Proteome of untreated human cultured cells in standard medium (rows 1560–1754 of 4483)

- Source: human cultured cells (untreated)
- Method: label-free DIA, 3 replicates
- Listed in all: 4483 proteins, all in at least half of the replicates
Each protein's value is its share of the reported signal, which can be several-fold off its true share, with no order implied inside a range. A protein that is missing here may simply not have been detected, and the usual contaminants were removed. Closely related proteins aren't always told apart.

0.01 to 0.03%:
- ACADSB – Short/branched chain specific acyl-CoA dehydrogenase, mitochondrial
- ACOT13 – Acyl-coenzyme A thioesterase 13
- ADAR – Double-stranded RNA-specific adenosine deaminase
- AKR7A2 – Aflatoxin B1 aldehyde reductase member 2
- AMOT – Angiomotin
- ANKS1A – Ankyrin repeat and SAM domain-containing protein 1A
- AP1G1 – AP-1 complex subunit gamma-1
- AP2A1 – AP-2 complex subunit alpha-1
- AP3S1 – AP-3 complex subunit sigma-1
- ARF6 – ADP-ribosylation factor 6
- ARL1 – ADP-ribosylation factor-like protein 1
- ARL2 – ADP-ribosylation factor-like protein 2
- ARMC6 – Armadillo repeat-containing protein 6
- ATAD1 – Outer mitochondrial transmembrane helix translocase
- ATG3 – Ubiquitin-like-conjugating enzyme ATG3
- BICD2 – Protein bicaudal D homolog 2
- BNIP1 – Vesicle transport protein SEC20
- BTF3L4 – Transcription factor BTF3 homolog 4
- CALD1 – Caldesmon 1
- CARHSP1 – Calcium-regulated heat-stable protein 1
- CARS1 – Cysteine--tRNA ligase, cytoplasmic
- CARS2 – Probable cysteine--tRNA ligase, mitochondrial
- CCDC51 – Mitochondrial potassium channel
- CCS – Copper chaperone for superoxide dismutase
- CD2BP2 – CD2 antigen cytoplasmic tail-binding protein 2
- CD81 – CD81 antigen
- CDK9 – Cyclin-dependent kinase 9
- CEPT1 – Choline/ethanolaminephosphotransferase 1
- CFDP1 – Craniofacial development protein 1
- CHERP – Calcium homeostasis endoplasmic reticulum protein
- CLCC1 – Chloride channel CLIC-like protein 1
- CLPTM1 – Putative lipid scramblase CLPTM1
- CMC1 – COX assembly mitochondrial protein homolog
- CNOT1 – CCR4-NOT transcription complex subunit 1
- CPSF3 – Cleavage and polyadenylation specificity factor subunit 3
- CSTF3 – Cleavage stimulation factor subunit 3
- CUL3 – Cullin-3
- CUL5 – Cullin-5
- CUTC – Copper homeostasis protein cutC homolog
- CWF19L1 – CWF19-like protein 1
- CXADR – Coxsackievirus and adenovirus receptor
- CYRIB – CYFIP-related Rac1 interactor B
- DBNL – Drebrin-like protein
- DCTN4 – Dynactin subunit 4
- DDX42 – ATP-dependent RNA helicase DDX42
- DECR1 – 2,4-dienoyl-CoA reductase [(3E)-enoyl-CoA-producing], mitochondrial
- DNAJA3 – DnaJ homolog subfamily A member 3, mitochondrial
- DPH5 – Diphthine methyl ester synthase
- DPP3 – Dipeptidyl peptidase 3
- DPY30 – Protein dpy-30 homolog
- DRG1 – Developmentally-regulated GTP-binding protein 1
- EBP – 3-beta-hydroxysteroid-Delta(8),Delta(7)-isomerase
- ECI2 – Enoyl-CoA delta isomerase 2
- EMC7 – Endoplasmic reticulum membrane protein complex subunit 7
- EML4 – Echinoderm microtubule-associated protein-like 4
- ENY2 – Transcription and mRNA export factor ENY2
- ERGIC1 – Endoplasmic reticulum-Golgi intermediate compartment protein 1
- EXOSC2 – Exosome complex component RRP4
- FAM120A – Constitutive coactivator of PPAR-gamma-like protein 1
- FASTKD5 – FAST kinase domain-containing protein 5, mitochondrial
- FDXR – NADPH:adrenodoxin oxidoreductase, mitochondrial
- GABARAPL2 – Gamma-aminobutyric acid receptor-associated protein-like 2
- GATAD2B – Transcriptional repressor p66-beta
- GEMIN4 – Gem-associated protein 4
- GORASP2 – Golgi reassembly-stacking protein 2
- HACL1 – 2-hydroxyacyl-CoA lyase 1
- HAX1 – HCLS1-associated protein X-1
- HELLS – Lymphoid-specific helicase
- IARS2 – Isoleucine--tRNA ligase, mitochondrial
- INPP5F – Phosphatidylinositide phosphatase SAC2
- IPO8 – Importin-8
- IVD – Isovaleryl-CoA dehydrogenase, mitochondrial
- KIF11 – Kinesin-like protein KIF11
- KYAT3 – Kynurenine--oxoglutarate transaminase 3
- LANCL1 – Glutathione S-transferase LANCL1
- LTV1 – Protein LTV1 homolog
- MEPCE – 7SK snRNA methylphosphate capping enzyme
- MESD – LRP chaperone MESD
- MMS19 – MMS19 nucleotide excision repair protein homolog
- MPI – Mannose-6-phosphate isomerase
- MRPL11 – Large ribosomal subunit protein uL11m
- MRPL13 – Large ribosomal subunit protein uL13m
- MRPL16 – Large ribosomal subunit protein uL16m
- MRPL4 – Large ribosomal subunit protein uL4m
- MRPL41 – Large ribosomal subunit protein mL41
- MRPS25 – Small ribosomal subunit protein mS25
- MSH6 – DNA mismatch repair protein Msh6
- MSI1 – RNA-binding protein Musashi homolog 1
- MTX1 – Metaxin-1
- MYO1B – Unconventional myosin-Ib
- NCBP1 – Nuclear cap-binding protein subunit 1
- NDRG3 – Protein NDRG3
- NDUFA10 – NADH dehydrogenase [ubiquinone] 1 alpha subcomplex subunit 10, mitochondrial
- NDUFA11 – NADH dehydrogenase [ubiquinone] 1 alpha subcomplex subunit 11
- NDUFAF4 – NADH dehydrogenase [ubiquinone] 1 alpha subcomplex assembly factor 4
- NDUFB1 – NADH dehydrogenase [ubiquinone] 1 beta subcomplex subunit 1
- NDUFV2 – NADH dehydrogenase [ubiquinone] flavoprotein 2, mitochondrial
- NENF – Neudesin
- NIT2 – Omega-amidase NIT2
- NMD3 – 60S ribosomal export protein NMD3
- NOSIP – Nitric oxide synthase-interacting protein
- NPLOC4 – Nuclear protein localization protein 4 homolog
- OSBP – Oxysterol-binding protein 1
- PACSIN2 – Protein kinase C and casein kinase substrate in neurons protein 2
- PALS2 – Protein PALS2
- PAPSS1 – Bifunctional 3'-phosphoadenosine 5'-phosphosulfate synthase 1
- PCF11 – Pre-mRNA cleavage complex 2 protein Pcf11
- PES1 – Pescadillo homolog
- PHF5A – PHD finger-like domain-containing protein 5A
- PKN2 – Serine/threonine-protein kinase N2
- PLD3 – 5'-3' exonuclease PLD3
- PLOD1 – Procollagen-lysine,2-oxoglutarate 5-dioxygenase 1
- PPIL4 – Peptidyl-prolyl cis-trans isomerase-like 4
- PPP2R2A – Serine/threonine-protein phosphatase 2A 55 kDa regulatory subunit B alpha isoform
- PPP2R5D – Serine/threonine-protein phosphatase 2A 56 kDa regulatory subunit delta isoform
- PPP6C – Serine/threonine-protein phosphatase 6 catalytic subunit
- PREP – Prolyl endopeptidase
- PRPF3 – U4/U6 small nuclear ribonucleoprotein Prp3
- PRPF40A – Pre-mRNA-processing factor 40 homolog A
- PTGES2 – Prostaglandin E synthase 2
- PTK7 – Inactive tyrosine-protein kinase 7
- QKI – KH domain-containing RNA-binding protein QKI
- QNG1 – Queuosine 5'-phosphate N-glycosylase/hydrolase
- QTRT1 – Queuine tRNA-ribosyltransferase catalytic subunit 1
- RAB13 – Ras-related protein Rab-13
- RAB8B – Ras-related protein Rab-8B
- RAP1GDS1 – Rap1 GTPase-GDP dissociation stimulator 1
- RCN2 – Reticulocalbin-2
- RNASEH2A – Ribonuclease H2 subunit A
- RPP30 – Ribonuclease P protein subunit p30
- RRP1B – Ribosomal RNA processing protein 1 homolog B
- RSU1 – Ras suppressor protein 1
- S100A13 – Protein S100-A13
- SCFD1 – Sec1 family domain-containing protein 1
- SEC23B – Protein transport protein Sec23B
- SEC24C – Protein transport protein Sec24C
- SEC62 – Translocation protein SEC62
- SF3B4 – Splicing factor 3B subunit 4
- SF3B5 – Splicing factor 3B subunit 5
- SLC35B2 – Adenosine 3'-phospho 5'-phosphosulfate transporter 1
- SLC7A5 – Large neutral amino acids transporter small subunit 1
- SLK – STE20-like serine/threonine-protein kinase
- SMARCC1 – SWI/SNF complex subunit SMARCC1
- SNW1 – SNW domain-containing protein 1
- SNX6 – Sorting nexin-6
- SPRYD4 – SPRY domain-containing protein 4
- SPTLC1 – Serine palmitoyltransferase 1
- SRP19 – Signal recognition particle 19 kDa protein
- SRSF5 – Serine/arginine-rich splicing factor 5
- STK26 – Serine/threonine-protein kinase 26
- STX7 – Syntaxin-7
- STXBP3 – Syntaxin-binding protein 3
- SUPV3L1 – ATP-dependent RNA helicase SUPV3L1, mitochondrial
- TAOK2 – Serine/threonine-protein kinase TAO2
- THOC2 – THO complex subunit 2
- TIMM23 – Mitochondrial import inner membrane translocase subunit Tim23
- TOR1AIP1 – Torsin-1A-interacting protein 1
- TUBGCP2 – Gamma-tubulin complex component 2
- UAP1 – UDP-N-acetylhexosamine pyrophosphorylase
- UBE2E1 – Ubiquitin-conjugating enzyme E2 E1
- UBE2Z – Ubiquitin-conjugating enzyme E2 Z
- UBLCP1 – Ubiquitin-like domain-containing CTD phosphatase 1
- UBXN1 – UBX domain-containing protein 1
- UGP2 – UTP--glucose-1-phosphate uridylyltransferase
- VAPB – Vesicle-associated membrane protein-associated protein B/C
- WDR5 – WD repeat-containing protein 5
- WDR82 – WD repeat-containing protein 82
- XPNPEP1 – Xaa-Pro aminopeptidase 1
- YARS2 – Tyrosine--tRNA ligase, mitochondrial
- ZNF428 – Zinc finger protein 428
- ZNRD2 – Protein ZNRD2

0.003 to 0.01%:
- ACAA2 – 3-ketoacyl-CoA thiolase, mitochondrial
- AHCYL1 – S-adenosylhomocysteine hydrolase-like protein 1
- AUP1 – Lipid droplet-regulating VLDL assembly factor AUP1
- C9orf78 – Splicing factor C9orf78
- CDIPT – CDP-diacylglycerol--inositol 3-phosphatidyltransferase
- CTBP2 – C-terminal-binding protein 2
- DDX41 – Probable ATP-dependent RNA helicase DDX41
- EDC3 – Enhancer of mRNA-decapping protein 3
- EIF2B3 – Translation initiation factor eIF2B subunit gamma
- FBXO22 – F-box only protein 22
- FBXO30 – F-box only protein 30
- GPKOW – G-patch domain and KOW motifs-containing protein
- GSTK1 – Glutathione S-transferase kappa 1
- MAP2K1 – Dual specificity mitogen-activated protein kinase kinase 1
- MRPS35 – Small ribosomal subunit protein mS35
- NDUFA2 – NADH dehydrogenase [ubiquinone] 1 alpha subcomplex subunit 2
- NSMCE3 – Non-structural maintenance of chromosomes element 3 homolog
- P3H1 – Prolyl 3-hydroxylase 1
- PRIM2 – DNA primase large subunit
- PUS1 – Pseudouridylate synthase 1 homolog
- RIC8A – Chaperone Ric-8A
- SAMHD1 – Deoxynucleoside triphosphate triphosphohydrolase SAMHD1
- TMEM263 – Transmembrane protein 263
- WBP2 – WW domain-binding protein 2